**Cecal metabolome of gnotobiotic mice infected with toxigenic versus toxin-deficient Clostridioides difficile R20291**

Gnotobiotic Swiss Webster mice carrying three defined gut bacteria were infected for five days with either wild-type C. difficile R20291 or its isogenic mutant lacking toxins TcdA, TcdB and CDT. Both strains colonize, but only the wild type causes toxin-mediated epithelial damage and inflammation. Comparing the two therefore highlights lumen metabolite changes tied to toxin activity rather than to colonization itself.

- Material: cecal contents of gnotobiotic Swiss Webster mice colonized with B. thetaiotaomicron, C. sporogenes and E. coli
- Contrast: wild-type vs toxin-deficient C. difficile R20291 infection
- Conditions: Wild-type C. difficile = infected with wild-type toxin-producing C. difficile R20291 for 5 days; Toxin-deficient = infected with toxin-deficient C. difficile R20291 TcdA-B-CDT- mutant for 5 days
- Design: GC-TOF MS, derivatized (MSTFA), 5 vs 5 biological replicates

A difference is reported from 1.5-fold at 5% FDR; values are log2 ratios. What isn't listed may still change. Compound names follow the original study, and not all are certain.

Of 217 compounds compared, 19 were higher and 29 lower in “Wild-type C. difficile” than in “Toxin-deficient”.

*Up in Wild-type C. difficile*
- 1-Kestose [+6.3, q=0.002]
- Maltotriose [+3.9, q=0.02]
- Galactinol [+3.7, q=0.01]
- Gentiobiose [+3.7, q=0.007]
- Maltitol [+2.8, q=0.02]
- Maltotriitol [+2.6, q=0.04]
- 3-(4-Hydroxyphenyl)propionic acid [+2.4, q=0.005]
- Hydrocinnamic acid [+2.3, q=0.002]
- Allantoic acid [+2.0, q=0.02]
- Fructose [+1.9, q=0.03]
- 2-Aminobutyric acid [+1.8, q=0.01]
- Melibiose [+1.7, q=0.02]
- Digalacturonic acid [+1.6, q=0.04]
- Tagatose [+1.4, q=0.02]
- Glutamine [+1.3, q=0.03]
- Pyruvic acid [+1.0, q=0.01]
- Levoglucosan [+0.7, q=0.03]
- Pyrophosphate [+0.6, q=0.04]
- Uric acid [+0.6, q=0.02]

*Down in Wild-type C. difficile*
- 2-Hydroxyglutaric acid [-3.9, q=0.0003]
- Oleic acid [-3.3, q=0.002]
- Inositol 4-phosphate [-2.9, q=0.002]
- N-Acetylaspartic acid [-2.5, q=0.002]
- 3-Aminoglutaric acid [-2.3, q=0.003]
- Orotic acid [-2.2, q=0.001]
- Malic acid [-2.0, q=0.03]
- Ethanolamine phosphate [-1.8, q=0.01]
- Indole-3-acetic acid [-1.8, q=0.03]
- Aspartic acid [-1.7, q=0.01]
- Nicotinic acid [-1.7, q=0.01]
- Homocystine [-1.6, q=0.01]
- Mannonic acid [-1.3, q=0.01]
- Pentonic acid [-1.3, q=0.008]
- Phosphate [-1.2, q=0.03]
- Fumaric acid [-1.2, q=0.007]
- 4-Hydroxybutyric acid [-1.1, q=0.02]
- Isopentadecanoic acid [-1.1, q=0.02]
- Pyroglutamic acid [-1.1, q=0.006]
- Ferulic acid [-1.0, q=0.03]
- Glutaric acid [-0.9, q=0.01]
- 2,5-Dihydroxypyrazine [-0.9, q=0.02]
- Galacturonic acid [-0.9, q=0.02]
- Caffeic acid [-0.8, q=0.03]
- Pinitol [-0.8, q=0.02]
- Threitol or Erythritol [-0.8, q=0.02]
- Glutamic acid [-0.8, q=0.03]
- Citrulline [-0.7, q=0.02]
- Diglycerol [-0.6, q=0.04]

With toxin production, dietary oligosaccharides and their derivatives accumulate, including 1-kestose, maltotriose, galactinol, gentiobiose, maltitol and maltotriitol. Organic acids such as 2-hydroxyglutaric, malic and fumaric acid decrease, as does citrulline. Two of the wild-type samples were feces rather than cecal contents, because cecal material was scarce in that group.